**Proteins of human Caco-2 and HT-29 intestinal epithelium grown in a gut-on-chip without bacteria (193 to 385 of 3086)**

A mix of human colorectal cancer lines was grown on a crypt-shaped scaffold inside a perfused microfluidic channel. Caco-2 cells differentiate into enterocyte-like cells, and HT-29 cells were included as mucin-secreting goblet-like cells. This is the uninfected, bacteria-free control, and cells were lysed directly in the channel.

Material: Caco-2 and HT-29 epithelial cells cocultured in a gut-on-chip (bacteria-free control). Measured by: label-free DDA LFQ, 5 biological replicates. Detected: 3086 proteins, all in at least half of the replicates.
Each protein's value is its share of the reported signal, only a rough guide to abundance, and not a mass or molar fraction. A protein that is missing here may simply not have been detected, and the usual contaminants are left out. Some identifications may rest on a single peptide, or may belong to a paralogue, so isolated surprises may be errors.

SUMO-activating enzyme subunit 2 (UBA2) [Q9UBT2]: 0.097%; D-3-phosphoglycerate dehydrogenase (PHGDH) [O43175]: 0.096%; 6-phosphogluconate dehydrogenase, decarboxylating (PGD) [P52209]: 0.093%; 14-3-3 protein theta (YWHAQ) [P27348]: 0.093%; Solute carrier family 25 member 3 (SLC25A3) [Q00325]: 0.093%; Lamin-B1 (LMNB1) [P20700]: 0.092%; Cullin-associated NEDD8-dissociated protein 1 (CAND1) [Q86VP6]: 0.092%; Talin-1 (TLN1) [Q9Y490]: 0.091%; Leucine-rich repeat-containing protein 59 (LRRC59) [Q96AG4]: 0.09%; Bifunctional glutamate/proline--tRNA ligase (EPRS1) [P07814]: 0.09%; Eukaryotic translation initiation factor 5A-1 (EIF5A) [P63241]: 0.09%; Heterogeneous nuclear ribonucleoprotein R (HNRNPR) [O43390]: 0.089%; Aldo-keto reductase family 1 member B10 (AKR1B10) [O60218]: 0.089%; Ras-related protein Rab-1A (RAB1A) [P62820]: 0.089%; Alpha-actinin-1 (ACTN1) [P12814]: 0.088%; Interleukin enhancer-binding factor 2 (ILF2) [Q12905]: 0.088%; Large ribosomal subunit protein uL1 (RPL10A) [P62906]: 0.088%; Cyclin-dependent kinase 1 (CDK1) [P06493]: 0.088%; Myosin regulatory light chain 12B (MYL12B) [O14950]: 0.088%; Moesin (MSN) [P26038]: 0.088%; Hydroxymethylglutaryl-CoA synthase, mitochondrial (HMGCS2) [P54868]: 0.088%.
Fumarate hydratase, mitochondrial (FH) [P07954]: 0.087%; Glutamine--fructose-6-phosphate aminotransferase [isomerizing] 1 (GFPT1) [Q06210]: 0.087%; Small ribosomal subunit protein uS4 (RPS9) [P46781]: 0.087%; Small ribosomal subunit protein uS15 (RPS13) [P62277]: 0.086%; Small ribosomal subunit protein RACK1 (RACK1) [P63244]: 0.086%; Exportin-1 (XPO1) [O14980]: 0.086%; Plastin-3 (PLS3) [P13797]: 0.085%; Aspartate aminotransferase, mitochondrial (GOT2) [P00505]: 0.085%; Aspartate aminotransferase, cytoplasmic (GOT1) [P17174]: 0.085%; WD repeat-containing protein 1 (WDR1) [O75083]: 0.085%; Malate dehydrogenase, cytoplasmic (MDH1) [P40925]: 0.085%; ATP-dependent RNA helicase DDX54 (DDX54) [Q8TDD1]: 0.084%; Nuclear mitotic apparatus protein 1 (NUMA1) [Q14980]: 0.084%; Bifunctional phosphoribosylaminoimidazole carboxylase/phosphoribosylaminoimidazole succinocarboxamide synthetase (PAICS) [P22234]: 0.084%; Aldehyde dehydrogenase, mitochondrial (ALDH2) [P05091]: 0.083%; Coatomer subunit beta (COPB1) [P53618]: 0.083%; Large ribosomal subunit protein uL30 (RPL7) [P18124]: 0.082%; Heat shock protein 105 kDa (HSPH1) [Q92598]: 0.082%; Elongation factor 1-delta (EEF1D) [P29692]: 0.082%; Glucose-6-phosphate 1-dehydrogenase (G6PD) [P11413]: 0.082%; Electron transfer flavoprotein subunit beta (ETFB) [P38117]: 0.082%.
Thioredoxin-dependent peroxide reductase, mitochondrial (PRDX3) [P30048]: 0.081%; Splicing factor, proline- and glutamine-rich (SFPQ) [P23246]: 0.081%; Hydroxymethylglutaryl-CoA synthase, cytoplasmic (HMGCS1) [Q01581]: 0.081%; Complement component 1 Q subcomponent-binding protein, mitochondrial (C1QBP) [Q07021]: 0.081%; Endoplasmic reticulum resident protein 29 (ERP29) [P30040]: 0.08%; Small ribosomal subunit protein uS13 (RPS18) [P62269]: 0.08%; Importin-5 (IPO5) [O00410]: 0.08%; Small ribosomal subunit protein eS10 (RPS10) [P46783]: 0.08%; Electrogenic aspartate/glutamate antiporter SLC25A13, mitochondrial (SLC25A13) [Q9UJS0]: 0.08%; Core histone macro-H2A.1 (MACROH2A1) [O75367]: 0.079%; Aspartate--tRNA ligase, cytoplasmic (DARS1) [P14868]: 0.079%; Fatty acid-binding protein, liver (FABP1) [P07148]: 0.079%; Peroxisomal multifunctional enzyme type 2 (HSD17B4) [P51659]: 0.078%; Ezrin (EZR) [P15311]: 0.077%; ATP-dependent RNA helicase DDX42 (DDX42) [Q86XP3]: 0.077%; Stalled ribosome sensor GCN1 (GCN1) [Q92616]: 0.077%; Delta-1-pyrroline-5-carboxylate synthase (ALDH18A1) [P54886]: 0.076%; Ribosome-binding protein 1 (RRBP1) [Q9P2E9]: 0.075%; Nascent polypeptide-associated complex subunit alpha, muscle-specific form (NACA) [E9PAV3]: 0.074%; Splicing factor 3B subunit 3 (SF3B3) [Q15393]: 0.073%; Tropomyosin alpha-3 chain (TPM3) [P06753]: 0.073%.
Arginine--tRNA ligase, cytoplasmic (RARS1) [P54136]: 0.073%; Cytochrome b-c1 complex subunit 2, mitochondrial (UQCRC2) [P22695]: 0.073%; Cytochrome b5 type B (CYB5B) [O43169]: 0.073%; Large ribosomal subunit protein uL6 (RPL9) [P32969]: 0.072%; Lipopolysaccharide-responsive and beige-like anchor protein (LRBA) [P50851]: 0.072%; Enoyl-CoA hydratase, mitochondrial (ECHS1) [P30084]: 0.071%; 3-ketoacyl-CoA thiolase, mitochondrial (ACAA2) [P42765]: 0.071%; RNA-binding protein 28 (RBM28) [Q9NW13]: 0.071%; Small ribosomal subunit protein eS7 (RPS7) [P62081]: 0.071%; Interleukin enhancer-binding factor 3 (ILF3) [Q12906]: 0.071%; Heterogeneous nuclear ribonucleoprotein H (HNRNPH1) [P31943]: 0.071%; Lupus La protein (SSB) [P05455]: 0.07%; F-actin-capping protein subunit alpha-2 (CAPZA2) [P47755]: 0.07%; Non-POU domain-containing octamer-binding protein (NONO) [Q15233]: 0.069%; Glucosidase 2 subunit beta (PRKCSH) [P14314]: 0.069%; Histone H1.3 (H1-3) [P16402]: 0.069%; DNA replication licensing factor MCM7 (MCM7) [P33993]: 0.069%; Fructose-bisphosphate aldolase C (ALDOC) [P09972]: 0.068%; Protein S100-A10 (S100A10) [P60903]: 0.068%; Calumenin (CALU) [O43852]: 0.068%; Alpha-soluble NSF attachment protein (NAPA) [P54920]: 0.068%.
116 kDa U5 small nuclear ribonucleoprotein component (EFTUD2) [Q15029]: 0.067%; Leukocyte elastase inhibitor (SERPINB1) [P30740]: 0.067%; Serine/threonine-protein phosphatase 2A 65 kDa regulatory subunit A alpha isoform (PPP2R1A) [P30153]: 0.067%; Splicing factor 3B subunit 1 (SF3B1) [O75533]: 0.067%; Myosin light polypeptide 6 (MYL6) [P60660]: 0.066%; Nucleosome assembly protein 1-like 1 (NAP1L1) [P55209]: 0.066%; Junction plakoglobin (JUP) [P14923]: 0.066%; MICOS complex subunit MIC60 (IMMT) [Q16891]: 0.066%; ATP-dependent 6-phosphofructokinase, liver type (PFKL) [P17858]: 0.065%; Calmodulin-3 (CALM3) [P0DP25]: 0.065%; Small ribosomal subunit protein uS11 (RPS14) [P62263]: 0.065%; Catenin delta-1 (CTNND1) [O60716]: 0.065%; 3-hydroxyacyl-CoA dehydrogenase type-2 (HSD17B10) [Q99714]: 0.064%; Acetyl-CoA acetyltransferase, cytosolic (ACAT2) [Q9BWD1]: 0.064%; Large ribosomal subunit protein uL14 (RPL23) [P62829]: 0.064%; Large ribosomal subunit protein eL6 (RPL6) [Q02878]: 0.064%; Ran-specific GTPase-activating protein (RANBP1) [P43487]: 0.064%; Aconitate hydratase, mitochondrial (ACO2) [Q99798]: 0.063%; DNA replication licensing factor MCM6 (MCM6) [Q14566]: 0.063%; Glycogen phosphorylase, liver form (PYGL) [P06737]: 0.062%; Coatomer subunit gamma-1 (COPG1) [Q9Y678]: 0.062%.
Perilipin-2 (PLIN2) [Q99541]: 0.062%; RNA-splicing ligase RtcB homolog (RTCB) [Q9Y3I0]: 0.062%; Lysine--tRNA ligase (KARS1) [Q15046]: 0.062%; Annexin A3 (ANXA3) [P12429]: 0.061%; Glycine--tRNA ligase (GARS1) [P41250]: 0.061%; Isopentenyl-diphosphate Delta-isomerase 1 (IDI1) [Q13907]: 0.061%; Zinc finger RNA-binding protein (ZFR) [Q96KR1]: 0.061%; Aldo-keto reductase family 1 member C3 (AKR1C3) [P42330]: 0.061%; Carbonyl reductase [NADPH] 1 (CBR1) [P16152]: 0.061%; Parkinson disease protein 7 (PARK7) [Q99497]: 0.061%; Proliferation-associated protein 2G4 (PA2G4) [Q9UQ80]: 0.061%; DNA replication licensing factor MCM5 (MCM5) [P33992]: 0.061%; DNA replication licensing factor MCM3 (MCM3) [P25205]: 0.06%; Threonine--tRNA ligase 1, cytoplasmic (TARS1) [P26639]: 0.06%; ATP synthase peripheral stalk subunit OSCP, mitochondrial (ATP5PO) [P48047]: 0.059%; RuvB-like 2 (RUVBL2) [Q9Y230]: 0.059%; Unconventional myosin-Id (MYO1D) [O94832]: 0.058%; Calpain-1 catalytic subunit (CAPN1) [P07384]: 0.058%; Inosine-5'-monophosphate dehydrogenase 2 (IMPDH2) [P12268]: 0.058%; DNA replication licensing factor MCM4 (MCM4) [P33991]: 0.058%; Puromycin-sensitive aminopeptidase (NPEPPS) [P55786]: 0.058%.
Aldo-keto reductase family 1 member A1 (AKR1A1) [P14550]: 0.058%; Isoleucine--tRNA ligase, cytoplasmic (IARS1) [P41252]: 0.058%; Nicotinamide phosphoribosyltransferase (NAMPT) [P43490]: 0.058%; Eukaryotic translation initiation factor 3 subunit A (EIF3A) [Q14152]: 0.057%; Ras GTPase-activating protein-binding protein 1 (G3BP1) [Q13283]: 0.057%; Copine-1 (CPNE1) [Q99829]: 0.057%; Poly(rC)-binding protein 2 (PCBP2) [Q15366]: 0.056%; Acidic leucine-rich nuclear phosphoprotein 32 family member A (ANP32A) [P39687]: 0.056%; Cytochrome c oxidase subunit 2 (MT-CO2) [P00403]: 0.056%; Large ribosomal subunit protein eL13 (RPL13) [P26373]: 0.056%; Kinesin-1 heavy chain (KIF5B) [P33176]: 0.056%; Splicing factor U2AF 65 kDa subunit (U2AF2) [P26368]: 0.056%; Plastin-2 (LCP1) [P13796]: 0.055%; ATP-dependent 6-phosphofructokinase, platelet type (PFKP) [Q01813]: 0.055%; Annexin A1 (ANXA1) [P04083]: 0.055%; NADPH--cytochrome P450 reductase (POR) [P16435]: 0.055%; Cytoplasmic aconitate hydratase (ACO1) [P21399]: 0.055%; Heat shock protein beta-1 (HSPB1) [P04792]: 0.054%; ATP-dependent RNA helicase DDX3X (DDX3X) [O00571]: 0.054%; DNA replication licensing factor MCM2 (MCM2) [P49736]: 0.054%; Large ribosomal subunit protein uL5 (RPL11) [P62913]: 0.054%.
RNA-binding protein Raly (RALY) [Q9UKM9]: 0.054%; Ubiquitin carboxyl-terminal hydrolase 5 (USP5) [P45974]: 0.054%; Dipeptidyl peptidase 3 (DPP3) [Q9NY33]: 0.054%; DNA damage-binding protein 1 (DDB1) [Q16531]: 0.054%; Epiplakin (EPPK1) [P58107]: 0.053%; Peptidyl-prolyl cis-trans isomerase FKBP4 (FKBP4) [Q02790]: 0.053%; Histone H2AX (H2AX) [P16104]: 0.053%; Large ribosomal subunit protein uL11 (RPL12) [P30050]: 0.053%; Leucine--tRNA ligase, cytoplasmic (LARS1) [Q9P2J5]: 0.053%; Chromodomain-helicase-DNA-binding protein 4 (CHD4) [Q14839]: 0.053%; 26S proteasome non-ATPase regulatory subunit 2 (PSMD2) [Q13200]: 0.053%; Nucleoprotein TPR (TPR) [P12270]: 0.053%; 26S proteasome non-ATPase regulatory subunit 11 (PSMD11) [O00231]: 0.053%; Septin-2 (SEPTIN2) [Q15019]: 0.053%; Perilipin-3 (PLIN3) [O60664]: 0.052%; Eukaryotic translation initiation factor 4 gamma 1 (EIF4G1) [Q04637]: 0.052%; Small ribosomal subunit protein eS19 (RPS19) [P39019]: 0.052%; rRNA 2'-O-methyltransferase fibrillarin (FBL) [P22087]: 0.052%; Tumor protein D54 (TPD52L2) [O43399]: 0.052%; RuvB-like 1 (RUVBL1) [Q9Y265]: 0.052%; Coatomer subunit beta' (COPB2) [P35606]: 0.052%.
Proteasome subunit alpha type-7 (PSMA7) [O14818]: 0.051%; Eukaryotic translation initiation factor 3 subunit B (EIF3B) [P55884]: 0.051%; Small ribosomal subunit protein uS8 (RPS15A) [P62244]: 0.051%; Importin-7 (IPO7) [O95373]: 0.051%; Purine nucleoside phosphorylase (PNP) [P00491]: 0.051%; Large ribosomal subunit protein uL22 (RPL17) [P18621]: 0.05%; UDP-glucose:glycoprotein glucosyltransferase 1 (UGGT1) [Q9NYU2]: 0.05%; Small ribosomal subunit protein eS17 (RPS17) [P08708]: 0.05%; Small ribosomal subunit protein eS4, X isoform (RPS4X) [P62701]: 0.05%; START domain-containing protein 10 (STARD10) [Q9Y365]: 0.05%; Cytochrome b-c1 complex subunit 1, mitochondrial (UQCRC1) [P31930]: 0.05%; Peroxiredoxin-2 (PRDX2) [P32119]: 0.049%; Ras-related protein Rab-11A (RAB11A) [P62491]: 0.049%; AP-2 complex subunit beta (AP2B1) [P63010]: 0.049%; Macrophage migration inhibitory factor (MIF) [P14174]: 0.049%; DNA topoisomerase 1 (TOP1) [P11387]: 0.049%; 14-3-3 protein gamma (YWHAG) [P61981]: 0.049%; 26S proteasome non-ATPase regulatory subunit 1 (PSMD1) [Q99460]: 0.049%; Far upstream element-binding protein 2 (KHSRP) [Q92945]: 0.049%; Splicing factor 3B subunit 2 (SF3B2) [Q13435]: 0.049%; 26S proteasome regulatory subunit 6A (PSMC3) [P17980]: 0.049%.
Very-long-chain (3R)-3-hydroxyacyl-CoA dehydratase 3 (HACD3) [Q9P035]: 0.049%; Pyruvate dehydrogenase E1 component subunit beta, mitochondrial (PDHB) [P11177]: 0.048%; General transcription factor II-I (GTF2I) [P78347]: 0.048%; Adenylyl cyclase-associated protein 1 (CAP1) [Q01518]: 0.048%.